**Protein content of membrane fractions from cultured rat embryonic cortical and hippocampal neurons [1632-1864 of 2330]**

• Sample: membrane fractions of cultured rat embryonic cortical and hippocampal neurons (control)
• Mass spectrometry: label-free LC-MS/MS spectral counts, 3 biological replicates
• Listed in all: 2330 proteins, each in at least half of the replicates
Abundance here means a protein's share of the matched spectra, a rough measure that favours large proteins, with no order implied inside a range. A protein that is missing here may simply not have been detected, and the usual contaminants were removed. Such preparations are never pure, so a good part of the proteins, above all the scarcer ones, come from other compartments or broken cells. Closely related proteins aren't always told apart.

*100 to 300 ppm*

| Gene name | Protein id | Usual location |
| --- | --- | --- |
| Acaa2 | P13437 | mitochondrion |
| Acot8 | Q8VHK0 | peroxisome |
| ADCY8 | P40145 | cell membrane and basolateral cell membrane |
| Ago2 | Q8CJG0 | cytoplasm and p-body |
| Agps | Q9EQR2 | peroxisome |
| Anp32b | Q9EST5 | nucleus |
| Apex1 | P43138 | nucleus and nucleolus |
| ASNS | P08243 |  |
| Atp5mk | Q9JJW3 | mitochondrion |
| BRINP1 | O60477 | cytoplasm |
| Ccs | Q9JK72 | cytoplasm |
| Chmp3 | Q8CGS4 | cytoplasm and cytosol |
| Ciapin1 | Q5XID1 | cytoplasm and nucleus |
| Cntn4 | Q62845 | cell membrane and secreted |
| Cpox | Q3B7D0 | mitochondrion |
| Creld1 | Q4V7F2 | membrane |
| Csnk1g2 | Q62762 | cytoplasm and cell cortex |
| Dars2 | Q3KRD0 | mitochondrion |
| Dnmt3a | O88508 | nucleus and chromosome |
| Eif2b2 | Q62818 | cytoplasm and cytosol |
| Elavl4 | O09032 | cytoplasm and perikaryon |
| Epha3 | O08680 | cell membrane |
| Epha5 | P54757 | cell membrane and cell projection |
| Fam162a | Q4QQV3 | mitochondrion |
| Gcsh | Q5I0P2 | mitochondrion |
| Gdap2 | Q66H63 |  |
| Ghitm | Q5XIA8 | mitochondrion |
| Gss | P46413 |  |
| Hagh | O35952 | mitochondrion and cytoplasm |
| Hax1 | O35387 | mitochondrion and endoplasmic reticulum |
| Hsd17b7 | Q62904 | endoplasmic reticulum |
| Hspa9 | P48721 | mitochondrion and nucleus |
| Hspbp1 | Q6IMX7 |  |
| Kcna4 | P15385 | cell membrane and cell projection |
| KDELR2 | P33947 | endoplasmic reticulum and Golgi |
| KRAS | P01116 | cell membrane and endomembrane system |
| Lztfl1 | Q562C6 | cytoplasm |
| Maip1 | Q6AY04 | mitochondrion |
| Mapk8ip1 | Q9R237 | cytoplasm and perinuclear region |
| Mat2a | P18298 |  |
| Mrpl38 | Q5PQN9 | mitochondrion |
| Mrps15 | Q5XI37 | mitochondrion |
| Mrps26 | Q9EPJ3 | mitochondrion |
| Mt-co1 | P05503 | mitochondrion |
| Ncbp1 | Q3UYV9 | nucleus and cytoplasm |
| Ndufb1 | P0DN35 | mitochondrion |
| Os9 | Q5RKH6 | endoplasmic reticulum |
| Pacsin2 | Q9QY17 | cytoplasm and cytoskeleton |
| Pcdha4 | Q767I8 | cell membrane |
| Pde10a | Q8CA95 | cytoplasm and cytosol |
| Pfkfb2 | Q9JJH5 |  |
| Pigu | Q8CHJ1 | endoplasmic reticulum |
| PIP4K2A | P48426 | cell membrane and nucleus |
| Prepl | Q5HZA6 | cytoplasm and cytosol |
| Prkci | F1M7Y5 | cytoplasm and membrane |
| Psmd9 | Q9WTV5 |  |
| Ptprf | Q64604 | membrane |
| Rasgrp2 | P0C643 | cytoplasm and cytosol |
| RBBP7 | Q16576 | nucleus |
| Rbm8a | Q27W01 | nucleus and cytoplasm |
| Rexo2 | Q5U1X1 | mitochondrion and cytoplasm |
| Rgs7bp | Q5FVH8 | nucleus and cytoplasm |
| RPL38 | P63173 | cytoplasm |
| RPS28 | P62857 | cytoplasm and cytosol |
| Rps6ka1 | P18653 | nucleus and cytoplasm |
| Rtn4rl2 | Q7M6Z0 | cell membrane and membrane raft |
| SEC13 | P55735 | cytoplasmic vesicle and copii-coated vesicle membrane |
| Sgpl1 | Q8CHN6 | endoplasmic reticulum |
| Slc2a1 | P11167 | cell membrane and photoreceptor inner segment |
| Snap29 | Q9Z2P6 | cytoplasm and Golgi |
| Ssbp1 | P28042 | mitochondrion |
| Supv3l1 | Q5EBA1 | nucleus and mitochondrion |
| Tmco1 | Q5I0H4 | endoplasmic reticulum and Golgi |
| Tmeff1 | Q9QYV1 | cell membrane |
| Tpd52l2 | Q6PCT3 |  |
| Tpm1 | P04692 | cytoplasm and cytoskeleton |
| Trappc2b | D3ZVF4 | cytoplasm and perinuclear region |
| Usp10 | Q3KR59 | cytoplasm and nucleus |
| Vars2 | Q6MG21 | mitochondrion |

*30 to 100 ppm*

| Gene name | Accession | Usual location |
| --- | --- | --- |
| Acox3 | Q63448 | peroxisome |
| Acsl5 | O88813 | mitochondrion and endoplasmic reticulum |
| AKAP7 | O43687 | lateral cell membrane and apical cell membrane |
| Akt1 | P47196 | cytoplasm and nucleus |
| Ankrd34a | Q5BJT1 |  |
| Arfgef2 | A2A5R2 | cytoplasm and membrane |
| Arhgef7 | O55043 | cell junction and focal adhesion |
| Asl | P20673 |  |
| Atp5f1e | P29418 | mitochondrion |
| Atp5if1 | Q03344 | mitochondrion |
| B4galnt1 | Q10468 | Golgi |
| Bcl2l1 | P53563 | mitochondrion and cytoplasmic vesicle |
| Bles03 | Q566Q8 |  |
| Brcc3 | B2RYM5 | nucleus and cytoplasm |
| Bud31 | O70454 | nucleus |
| C9orf72 | Q66HC3 | nucleus and cytoplasm |
| Camkk2 | O88831 | nucleus and cytoplasm |
| Cdc5l | O08837 | nucleus and cytoplasm |
| Cdk17 | O35831 |  |
| Clpb | Q9WTT2 | mitochondrion |
| Cnnm2 | Q3TWN3 | cell membrane |
| Cnot9 | Q5PQL2 | nucleus and cytoplasm |
| Cox7a2 | P35171 | mitochondrion |
| Cptp | Q5XIS2 | cytoplasm and cytosol |
| Csk | P32577 | cytoplasm and cell membrane |
| Cstb | P01041 | cytoplasm |
| Cyld | Q66H62 | cytoplasm and perinuclear region |
| DAD1 | P61803 | endoplasmic reticulum |
| Ddx4 | Q64060 | cytoplasm and perinuclear region |
| Dgkq | D3ZEY4 | cytoplasm and cytosol |
| DLGAP1 | O14490 | cell membrane and postsynaptic density |
| Eci1 | P23965 | mitochondrion |
| Eif6 | O55135 | cytoplasm and nucleus |
| Eps8 | F1M3L7 | synapse and synaptosome |
| Ezr | P31977 | apical cell membrane and cell projection |
| Fbxo3 | D4ABP9 | nucleus |
| Fbxo7 | Q3U7U3 | cytoplasm and nucleus |
| Fnta | Q04631 |  |
| Fubp1 | Q32PX7 | nucleus |
| Gabra3 | P20236 | postsynaptic cell membrane and cell membrane |
| Gclc | P19468 |  |
| Get1 | Q6P6S5 | endoplasmic reticulum |
| Ggh | Q62867 | secreted and extracellular space |
| GMPR | P36959 |  |
| GNAL | P38405 | cell membrane |
| Golga7 | Q6AYQ1 | Golgi |
| Grik2 | P39087 | cell membrane and postsynaptic cell membrane |
| Gstk1 | P24473 | mitochondrion |
| Gstm5 | P48774 | cytoplasm |
| GTF2I | P78347 | cytoplasm and nucleus |
| Gtpbp1 | D2XV59 | cytoplasm |
| Hba1 | P01946 |  |
| Hdac4 | Q99P99 | nucleus and cytoplasm |
| Hdgfl3 | Q923W4 | nucleus |
| Hmgcl | P97519 | mitochondrion and peroxisome |
| Htra1 | Q9QZK5 | cell membrane and secreted |
| Ier3ip1 | P85007 | endoplasmic reticulum |
| Jagn1 | Q4KM64 | endoplasmic reticulum |
| Kcnd2 | Q63881 | cell membrane and cell projection |
| Lcmt1 | Q6P4Z6 |  |
| Lin7b | Q9Z252 | cell membrane and basolateral cell membrane |
| LYPLA1 | O75608 | cytoplasm and cell membrane |
| Lzic | Q5PQN7 |  |
| Mark3 | Q8VHF0 | cell membrane and cell projection |
| Mrpl22 | P0C2C0 | mitochondrion |
| Mrpl24 | Q66H47 | mitochondrion |
| Mrpl46 | Q5RK00 | mitochondrion |
| Mrps7 | Q5I0K8 | mitochondrion |
| Msra | Q923M1 | mitochondrion and cytoplasm |
| Mt-atp8 | P11608 | mitochondrion |
| Naa25 | Q6QI44 | cytoplasm |
| NAA35 | Q5VZE5 | cytoplasm |
| Ndel1 | Q78PB6 | cytoplasm and cytoskeleton |
| Ndufv3 | Q6PCU8 | mitochondrion |
| Nell2 | Q62918 | secreted and cytoplasm |
| Nisch | Q4G017 | cell membrane and cytoplasm |
| Nlrx1 | Q3TL44 | mitochondrion |
| Nolc1 | P41777 | cytoplasm and nucleus |
| Nos1 | P29476 | cell membrane and sarcolemma |
| Nsg1 | P02683 | membrane and Golgi |
| Nt5dc2 | Q6Q0N3 | cytoplasm |
| Nudt9 | Q5XIG0 | mitochondrion |
| Olfm2 | Q568Y7 | secreted and synapse |
| Pak2 | Q64303 | cytoplasm and nucleus |
| Pank4 | Q923S8 | cytoplasm |
| Parl | Q3B8P0 | mitochondrion and nucleus |
| Pcsk1 | P28840 | cytoplasmic vesicle and secretory vesicle |
| Pde12 | Q6AXQ5 | mitochondrion |
| Pfdn2 | B0BN18 | nucleus and cytoplasm |
| Phgdh | O08651 |  |
| Pip4p1 | Q3TWL2 | late endosome membrane and lysosome |
| Pisd | D3ZAW2 | mitochondrion and cytoplasm |
| Plppr2 | Q6W5G4 | membrane |
| Ppif | P29117 | mitochondrion |
| Ppp1r1b | Q6J4I0 | cytoplasm |
| PRKAA2 | P54646 | cytoplasm and nucleus |
| Prkag1 | O54950 |  |
| Psen1 | P49769 | endoplasmic reticulum and Golgi |
| Ptdss2 | B2GV22 | endoplasmic reticulum |
| Rab8a | P35280 | cell membrane and Golgi |
| Rabggtb | P53612 |  |
| RAE1 | P78406 | cytoplasm and nucleus |
| Ralb | P36860 | cell membrane and midbody |
| RASGRF2 | O14827 | cytoplasm and cell membrane |
| REM2 | Q8IYK8 | cell membrane |
| Rgs12 | O08774 | nucleus and cytoplasm |
| Rgs19 | O70521 | membrane |
| Rnh1 | P29315 | cytoplasm and nucleus |
| Rpl21 | O09167 | cytoplasm and cytosol |
| Rpl27a | P18445 | cytoplasm |
| RPL32 | P62910 | cytoplasm |
| Rplp1 | P19944 |  |
| RPS26/RPS26P11 | P62854 | cytoplasm and cytosol |
| Scyl1 | Q5M9F8 | cytoplasm and cytoskeleton |
| Serpinh1 | P19324 | endoplasmic reticulum |
| SET | Q01105 | cytoplasm and cytosol |
| Shc3 | O70143 |  |
| SLC1A1 | P43005 | cell membrane and apical cell membrane |
| Slc25a29 | Q5HZE0 | mitochondrion |
| Slc38a1 | Q8K2P7 | cell membrane |
| Slc38a7 | Q6JWR2 | lysosome and cell projection |
| Slc4a8 | Q6RVG2 | cell membrane and apical cell membrane |
| Smarce1 | O54941 | nucleus |
| Smc3 | P97690 | nucleus and chromosome |
| SMU1 | Q2TAY7 | cytoplasm and nucleus |
| Snap47 | Q6P6S0 | endomembrane system and cytoplasm |
| Snrk | Q63553 | nucleus |
| Sort1 | O54861 | Golgi and endosome membrane |
| Spr | P18297 | cytoplasm |
| Spryd7 | Q3TFQ1 |  |
| Sqstm1 | O08623 | cytoplasmic vesicle and autophagosome |
| Srsf5 | O35326 | nucleus |
| Stmn4 | P63042 | Golgi and cell projection |
| Taco1 | B2RYT9 | mitochondrion |
| Taok2 | Q6ZQ29 | cytoplasmic vesicle membrane and cytoplasm |
| Tmem163 | A9CMA6 | cytoplasmic vesicle and secretory vesicle |
| Tmem186 | Q4KLZ1 | mitochondrion |
| Tmem231 | Q5FVM1 | cell projection and cilium membrane |
| Tmem245 | D3ZXD8 | membrane |
| Tmod1 | P49813 | cytoplasm and cytoskeleton |
| TMPO | P42167 | nucleus and cytoplasm |
| Tpm4 | P09495 | cytoplasm and cytoskeleton |
| Tsc1 | Q9Z136 | lysosome and cytoplasm |
| Tst | P24329 | mitochondrion |
| Ttc5 | Q5BK48 | nucleus and cytoplasm |
| UBE2D2 | P62837 |  |
| Ubxn4 | Q5HZY0 | endoplasmic reticulum and nucleus |
| Usp11 | Q5D006 | nucleus and cytoplasm |
| Vezt | Q5XI52 | cell membrane and cell projection |
| Vps36 | P0C0A2 | cytoplasm and endosome |
| WDR5 | P61964 | nucleus |
| Xkr4 | Q5GH59 | cell membrane |
| Ylpm1 | P0CB49 | nucleus |
| Zfr | O88532 | nucleus and cytoplasm |